## Hpca – Neuron-specific calcium-binding protein hippocalcin in Mus musculus

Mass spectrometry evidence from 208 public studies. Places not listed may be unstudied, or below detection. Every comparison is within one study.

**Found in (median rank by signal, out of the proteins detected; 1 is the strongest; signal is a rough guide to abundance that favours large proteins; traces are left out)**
- hippocampal CA pyramidal cell layer; no. 24 of 3800 (1 study)
- dentate gyrus granule cell layer; no. 77 of 3700 (1 study)
- dentate gyrus; no. 110 of 4700 (1 study)
- corpus callosum; no. 160 of 5100 (2 studies, 110 to 200)
- hippocampus; no. 140 of 4100 (46 studies, middle half 88 to 220)
- caudate putamen; no. 110 of 1500 (1 study)
- striatum; no. 200 of 4700 (11 studies, middle half 130 to 350)
- circle of Willis; no. 220 of 4000 (1 study)
- cerebral cortex; no. 250 of 4500 (15 studies, middle half 160 to 380)
- nucleus accumbens; no. 180 of 1900 (3 studies, 120 to 230)
- hippocampal neurons; no. 440 of 8000 (1 study)
- hippocampal graft (Homo sapiens with Mus musculus); no. 440 of 7600 (1 study)
- prefrontal cortex; no. 380 of 5600 (4 studies, 170 to 800)
- hippocampal slice culture; no. 240 of 1800 (1 study)
- cortex; no. 310 of 2500 (5 studies, 62 to 480)
- cultured hippocampal neurons; no. 420 of 4400 (1 study)
- midbrain; no. 500 of 5100 (1 study)
- brain; no. 470 of 4400 (42 studies, middle half 190 to 720)
- ventral mesencephalon; no. 270 of 1500 (1 study)
- motor cortex; no. 330 of 2100 (1 study)
- medial forebrain bundle; no. 290 of 1500 (1 study)
- medial prefrontal cortex; no. 380 of 2400 (1 study)
- mixed forebrain culture; no. 510 of 3300 (1 study)
- ventral tegmental area; no. 600 of 3200 (1 study)
- neural retina; no. 850 of 6200 (2 studies, 660 to 1000)
- thalamus; no. 890 of 5200 (2 studies, 390 to 1400)
- kidney glomerulus; no. 1200 of 8800 (1 study)
- hypothalamus; no. 910 of 3900 (7 studies, 150 to 2200)
- intestinal crypt (Paneth cell-enriched); no. 490 of 1000 (1 study)
- cerebellum; no. 1200 of 5500 (9 studies, middle half 510 to 1900)
- intestinal smooth muscle; no. 510 of 960 (1 study)
- frontal cortex; no. 1100 of 4200 (3 studies, 87 to 2000)
- retina; no. 1200 of 4500 (10 studies, middle half 910 to 1700)
- forebrain excitatory neurons; no. 1300 of 4700 (1 study)
- forebrain; no. 1400 of 4700 (2 studies, 440 to 2400)
- T cells; no. 850 of 1600 (1 study)
- spinal cord; no. 1300 of 3500 (3 studies, 1000 to 1400)
- olfactory bulb; no. 1800 of 4800 (2 studies, 1600 to 1900)
- brainstem; no. 1800 of 5000 (2 studies, 1500 to 2200)
- embryonic cerebral cortex; no. 2100 of 6200 (2 studies, 1500 to 2700)
- cortico-hippocampal neurons; no. 1800 of 3800 (1 study)
- microglia; no. 2400 of 6000 (3 studies, 1800 to 2600)
- glomerulus; no. 2700 of 6300 (1 study)
- Purkinje cells; no. 1700 of 2600 (1 study)
- neocortex; no. 2500 of 5100 (1 study)
- MIN6 cells; no. 3300 of 8300 (1 study)
- kidney; no. 2700 of 5100 (4 studies, 1800 to 3400)
- cortical neurons; no. 2900 of 5400 (6 studies, 230 to 4000)
- cortical cultures (Mus musculus with Human alphaherpesvirus 1); no. 2600 of 4100 (1 study)
- cortical cultures; no. 2800 of 4200 (1 study)
- primary neurons; no. 4600 of 9200 (1 study)
- round spermatids; no. 4300 of 7000 (1 study)

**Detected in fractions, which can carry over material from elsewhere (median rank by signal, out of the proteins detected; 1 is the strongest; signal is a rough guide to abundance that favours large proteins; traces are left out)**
- hippocampus, cytosol; no. 84 of 7800 (1 study)
- striatum, extracellular vesicles; no. 47 of 790 (1 study)
- cerebral cortex, cytosol; no. 160 of 8200 (1 study)
- hippocampus, soluble fraction; no. 72 of 1500 (1 study)
- hippocampus, synaptosomes; no. 210 of 3900 (6 studies, 120 to 320)
- striatum, synaptosomes; no. 300 of 7800 (1 study)
- brain, synaptoneurosomes; no. 230 of 4300 (1 study)
- brain, extracellular vesicles; no. 210 of 1700 (4 studies, 110 to 260)
- cerebral cortex, synaptosomes; no. 480 of 6400 (2 studies, 300 to 660)
- synaptosomes; no. 340 of 3000 (1 study)
- brain, mitochondria; no. 410 of 2700 (2 studies, 410 to 420)
- hippocampus, synaptic membranes; no. 440 of 2900 (1 study)
- hippocampus, FACS-sorted mossy fiber synaptosomes; no. 420 of 2400 (1 study)
- cerebral cortex, synaptic membranes; no. 290 of 1100 (1 study)
- striatum, synaptic membranes; no. 450 of 2700 (2 studies, 300 to 610)
- striatum synaptosomes, synaptosomes; no. 460 of 2500 (1 study)
- inferior colliculus, synaptosome-enriched P2 fraction; no. 760 of 4700 (1 study)
- brain, nucleus; no. 620 of 3100 (1 study)
- cerebral cortex, synaptoneurosomes; no. 600 of 2300 (1 study)
- cortical neuron neurites, neurites; no. 840 of 4500 (1 study)
- frontal cortex, synaptosomes; no. 840 of 2800 (1 study)
- brain microvessels, microvascular fragments; no. 1600 of 9100 (1 study)
- cortical neuron soma, soma; no. 1300 of 5800 (1 study)

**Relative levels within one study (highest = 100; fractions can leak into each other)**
- hippocampus 100, cerebral cortex 40, cerebellum 29
- brain 100, kidney 10, liver 8
- brain 100
- hippocampus 100, septum 66, frontal cortex 47, striatum 37, down to cerebellum 20

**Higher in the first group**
- 4 weeks vs 1 week of age [brain of C57BL/6J mice]: 1.8× (n=9)
- APP NL-G-F knock-in vs wild type, 12 months old [CD11b-positive microglia isolated from cerebrum of mice]: 2× (n=3)
- P0 vs E17 [neocortex lysate of CD-1 mice]: 1.6× (n=3)
- round spermatids vs late diplotene spermatocytes [sorted male germ cells from mouse testis]: 2.1× (n=3)
- early diplotene vs late pachytene spermatocytes [sorted male germ cells from mouse testis]: 3.9× (n=3)
- Mov10l1 conditional knockout vs littermate control [testes of adult mice]: 1.9× (n=5)

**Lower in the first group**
- C. rodentium-attached vs non-attached cells, wild-type infection at 6 dpi [EpCAM+ colonic epithelial cells sorted from distal colon of C57BL/6 mice]: 1.8× (n=3)
- heterozygous Chchd10 mutant knock-in vs wild type [heart tissue of mice]: 1.3× (n=4)
- Tg-SwDI vs wild type, both placebo treated [hippocampus of female mice]: 1.4× (n=4)
- Tmed6 knockdown vs control [mouse MIN6 pancreatic beta-cells]: 1.6× (n=4)
- R6/2 vs non-carrier, both with astrocyte-targeted ZFP [striatum of mice]: 3× (n=3)
- glutamatergic neuron-specific Fbxo7 knockout vs wild type [synaptic membrane fraction from striatum of mice]: 1.7× (n=3)

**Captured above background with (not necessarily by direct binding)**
- APEX2 labeling vs APEX2-negative control [streptavidin pull-downs from ventral midbrain of adult mice with APEX2 expressed in dopaminergic neurons]: 4.5× (n=4)

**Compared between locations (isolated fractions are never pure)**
- isolated brain endothelial cells vs full brain tissue [Mus musculus]: 120× lower (n=4)
- cerebellum vs hippocampus, males [Mus musculus synaptic membranes]: 14× lower (n=4)
- cerebellum vs frontal cortex [Mus musculus]: 2.3× lower (n=8)
- GFP-positive interneurons vs GFP-negative cells, both sham [Mus musculus]: 2.7× higher (n=6)
- dentate gyrus granule cells vs CA pyramidal cells [Mus musculus]: 2× lower (n=2)
- hippocampus vs cerebral cortex [Mus musculus]: 2.5× higher (n=16)
- kidney vs brain [Mus musculus]: 11× lower (n=2)
- liver vs brain [Mus musculus]: 12× lower (n=2)

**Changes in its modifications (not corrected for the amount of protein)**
- S165 phosphorylation (P84075): pilocarpine-induced status epilepticus vs mock treatment, both 24 h after, diazepam given to both [hippocampus of adult male C57BL/6N mice]: 5.9× higher (n=4)
- T144 phosphorylation (P84075): pilocarpine-induced status epilepticus vs mock treatment, both 24 h after, diazepam given to both [hippocampus of adult male C57BL/6N mice]: 2.8× higher (n=4)